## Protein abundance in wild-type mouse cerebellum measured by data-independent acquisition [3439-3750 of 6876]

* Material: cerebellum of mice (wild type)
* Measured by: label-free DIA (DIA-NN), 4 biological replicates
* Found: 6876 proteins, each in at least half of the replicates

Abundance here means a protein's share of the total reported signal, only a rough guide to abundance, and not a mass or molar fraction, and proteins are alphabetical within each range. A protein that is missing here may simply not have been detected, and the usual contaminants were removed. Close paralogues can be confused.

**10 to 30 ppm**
Gene	Accession
2310061I04Rik	B8JJ69
Aars2	Q14CH7
Abcf3	Q8K268
Abhd4	Q8VD66
Acbd5	Q5XG73
Acp2	P24638
Acss1	Q99NB1
Adnp	Q9Z103
Agrn	A2ASQ1
Akap1	O08715
Akap10	O88845
Akap7	Q7TN79
Akt2	Q60823
Akt3	Q9WUA6
Alg10b	Q3UGP8
Alg5	Q9DB25
Amfr	Q9R049
Anapc1	P53995
Ankrd13d	Q6PD24
Anpep	P97449
Aplp1	Q03157
Arfgef2	A2A5R2
Arhgef11	Q68FM7
Arl6	O88848
Armcx3	Q8BHS6
Aspscr1	Q8VBT9
Atat1	Q8K341
Atg2b	Q80XK6
Atxn2	O70305
B4galnt1	Q09200
Bcl2l2	P70345
Bcr	Q6PAJ1
Bcs1l	Q9CZP5
Bpgm	P15327
Brd3	Q8K2F0
Cacna2d3	Q9Z1L5
Cald1	E9QA15
Capn5	O08688
Cd2bp2	Q9CWK3
Cd44	P15379
Cdc16	Q8R349
Cdh8	P97291
Cgnl1	Q6AW69
Champ1	Q8K327
Chkb	O55229
Chmp2b	Q8BJF9
Cic	Q924A2
Clcn2	Q9R0A1
Clcn3	P51791
Clcn6	O35454
Clec2l	P0C7M9
Clpb	Q60649
Cmc2	Q8K199
Cmtr1	Q9DBC3
Cnbp	P53996
Cnot3	Q8K0V4
Cntnap4	Q99P47
Coasy	Q9DBL7
Col6a3	E9PWQ3
Coq8a	Q60936
Cox15	Q8BJ03
Cpd	O89001
Cpt1a	P97742
Ctsz	Q9WUU7
Cwc22	Q8C5N3
Cwf19l1	Q8CI33
Cyth1	Q9QX11
Cyth3	O08967
Dap3	Q9ER88
Ddhd2	Q80Y98
Ddx21	Q9JIK5
Ddx50	Q99MJ9
Dennd11	Q3UHG7
Dgkh	D3YXJ0
Dis3	Q9CSH3
Dnajc19	Q9CQV7
Dnajc2	P54103
Dpp8	Q80YA7
Dtymk	P97930
Dusp15	Q8R4V2
Dyrk1a	Q61214
Ecsit	Q9QZH6
Ednrb	P48302
Efnb3	O35393
Egln1	Q91YE3
Eif2b1	Q99LC8
Eif2b4	Q61749
Elmod1	Q3V1U8
Elp4	Q9ER73
Erc2	Q6PH08
Exoc6b	A6H5Z3
Fads2	Q9Z0R9
Fam168a	Q8BGZ2
Fbxo3	Q9DC63
Fbxo6	Q9QZN4
Fcsk	Q7TMC8
Fmnl1	Q9JL26
Fntb	Q8K2I1
Fut8	Q9WTS2
Fzd1	O70421
Gab1	Q9QYY0
Galk2	Q68FH4
Gdpgp1	Q3TLS3
Get1	Q8K0D7
Gmeb2	P58929
Gmppa	Q922H4
Gpaa1	Q9WTK3
Gpc1	Q9QZF2
Gpc6	Q9R087
Gpkow	Q56A08
Gpr162	Q3UN16
Gtf2f2	Q8R0A0
Hddc2	Q3SXD3
Hddc3	Q9D114
Hexa	P29416
Hexim1	Q8R409
Hid1	Q8R1F6
Hspa13	Q8BM72
Hspb1	P14602
Iah1	Q9DB29
Irf2bp1	Q8R3Y8
Irgm1	Q60766
Isca1	Q9D924
Isca2	Q9DCB8
Isoc2a	P85094
Itfg1	Q99KW9
Itgb8	Q0VBD0
Itih3	Q61704
Itm2c	Q91VK4
Jmy	Q9QXM1
Kcmf1	Q80UY2
Kcnj3	P63250
Kdm1a	Q6ZQ88
Kdsr	Q6GV12
Lactb2	Q99KR3
Lama2	Q60675
Lama4	P97927
Lpp	Q8BFW7
Lrch1	P62046
Lrp1b	Q9JI18
Lrrc4b	P0C192
Lss	Q8BLN5
Mast1	Q9R1L5
Matn4	O89029
Mbd2	Q9Z2E1
Mia2	Q91ZV0
Micu1	Q8VCX5
Mmaa	Q8C7H1
Mrpl13	Q9D1P0
Mrpl16	Q99N93
Mrpl18	Q9CQL5
Mrpl22	Q8BU88
Mrpl23	O35972
Mrpl34	Q99N91
Mrpl41	Q9CQN7
Mrpl44	Q9CY73
Mrpl46	Q9EQI8
Mrpl47	Q8K2Y7
Mrpl53	Q9D1H8
Mrps26	Q80ZS3
Mrps6	P58064
Msi1	Q61474
Mtcl1	Q3UHU5
Mterf2	Q8BKY8
Mtmr2	Q9Z2D1
Mtmr9	Q9Z2D0
Mylk	Q6PDN3
Naa20	P61600
Nacc1	Q7TSZ8
Nhlrc2	Q8BZW8
Nipa1	Q8BHK1
Nr2c2	P49117
Nt5c3a	Q9D020
Nudt18	Q3U2V3
Nup153	E9Q3G8
Nup160	Q9Z0W3
Nup37	Q9CWU9
Nup88	Q8CEC0
Nup98	Q6PFD9
Odr4	Q4PJX1
Oxnad1	Q8VE38
Pacsin3	Q99JB8
Padi2	Q08642
Parva	Q9EPC1
Pcdhgb6	Q91XX3
Pde12	Q3TIU4
Pde1b	Q01065
Pdlim4	P70271
Pdpr	Q7TSQ8
Pdzd8	B9EJ80
Phf20l1	Q8CCJ9
Phldb1	Q6PDH0
Pithd1	Q8BWR2
Plcg1	Q62077
Plcl1	Q3USB7
Plekhb1	Q9QYE9
Plxna1	P70206
Pmm1	O35621
Pnkd	Q69ZP3
Ppil4	Q9CXG3
Ppm1f	Q8CGA0
Ppp2r2d	Q925E7
Pptc7	Q6NVE9
Prkci	Q62074
Prpf4	Q9DAW6
Psmf1	Q8BHL8
Ptcd3	Q14C51
Ptpn2	Q06180
Ptrh2	Q8R2Y8
Pzp	Q61838
Q9CRC3	Q9CRC3
Rab9b	Q8BHH2
Rad21	Q61550
Ralbp1	Q62172
Ralgapa1	Q6GYP7
Rap2b	P61226
Rapgef2	Q8CHG7
Rbbp5	Q8BX09
Rbp1	Q00915
Rcn1	Q05186
Reps1	O54916
Rgs17	Q9QZB0
Rnf123	Q5XPI3
Rp2	Q9EPK2
Rps6ka3	P18654
Rptor	Q8K4Q0
Rsf1	E9PWW9
Sap30bp	Q02614
Sart1	Q9Z315
Sat2	Q6P8J2
Scaf8	Q6DID3
Scg3	P47867
Scrib	Q80U72
Sdc4	O35988
Sec24a	Q3U2P1
Sel1l	Q9Z2G6
Sgpl1	Q8R0X7
Sh2b1	Q91ZM2
Shfl	Q8CAK3
Sigmar1	O55242
Sirt5	Q8K2C6
Skic2	Q6NZR5
Slc13a5	Q67BT3
Slc4a8	Q8JZR6
Slc9a7	Q8BLV3
Smndc1	Q8BGT7
Smpd2	O70572
Snap29	Q9ERB0
Snph	Q80U23
Snrnp27	Q8K194
Snrpf	P62307
Spart	Q8R1X6
Spryd7	Q3TFQ1
Sqor	Q9R112
Srek1	Q8BZX4
Srr	Q9QZX7
Stim2	P83093
Strip2	Q8C9H6
Supt6h	Q62383
Sympk	Q80X82
Syt11	Q9R0N3
Syvn1	Q9DBY1
Taok2	Q6ZQ29
Tbc1d15	Q9CXF4
Tbc1d9b	Q5SVR0
Tbcd	Q8BYA0
Tceal6	Q9DB24
Tgm2	P21981
Tle3	Q08122
Tmem106b	Q80X71
Tmem115	Q9WUH1
Tmem132a	Q922P8
Tmem14c	Q9CQN6
Tmem230	Q8CIB6
Tmub1	Q9JMG3
Tor1aip1	Q921T2
Trpm3	J9S314
Tsc22d4	Q9EQN3
Tspyl4	Q8VD63
Tusc2	Q9WVF8
Ubap2	Q91VX2
Ube2a	Q9Z255
Ube2g1	P62254
Ube2j1	Q9JJZ4
Ube4b	Q9ES00
Ubp1	Q811S7
Ufl1	Q8CCJ3
Umps	P13439
Unc13c	Q8K0T7
Upf2	A2AT37
Uqcc1	Q9CWU6
Usp24	B1AY13
Usp3	Q91W36
Vamp7	P70280
Vars2	Q3U2A8
Vps37b	Q8R0J7
Vps37c	Q8R105
Vps4b	P46467
Vps50	Q8CI71
Wac	Q924H7
Wars2	Q9CYK1
Washc4	Q3UMB9
Washc5	Q8C2E7
Wdr18	Q4VBE8
Xrcc1	Q60596
Yars2	Q8BYL4
Ythdc1	E9Q5K9
Zc3h14	Q8BJ05
Zc3h7b	F8VPP8
Zcchc17	Q9ESX4
Zmynd8	A2A484
Znf598	Q80YR4